**Equus caballus PSMC3 (Proteasome 26S subunit, ATPase 3)**

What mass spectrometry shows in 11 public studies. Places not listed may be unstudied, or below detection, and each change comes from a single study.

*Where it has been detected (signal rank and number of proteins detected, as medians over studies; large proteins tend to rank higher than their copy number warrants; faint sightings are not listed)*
• myofibroblasts: rank 280 of 3200 (1 study)
• right ventricle: rank 520 of 4600 (1 study)
• superficial digital flexor tendon: rank 570 of 4600 (1 study)
• deep digital flexor tendon: rank 560 of 3900 (1 study)
• common digital extensor tendon: rank 580 of 3800 (1 study)
• articular cartilage: rank 620 of 3000 (1 study)
• seminal plasma: rank 270 of 550 (1 study)
• dental pulp: rank 340 of 880 (1 study)
• right atrium: rank 730 of 3900 (2 studies, 540 to 930)
• left ventricle: rank 710 of 3600 (2 studies, 490 to 940)
• endometrium: rank 600 of 2000 (1 study)
• synovial fluid: rank 360 of 670 (1 study)
• left atrium: rank 870 of 3100 (3 studies, 540 to 960)
• yolk sac fluid: rank 430 of 660 (1 study)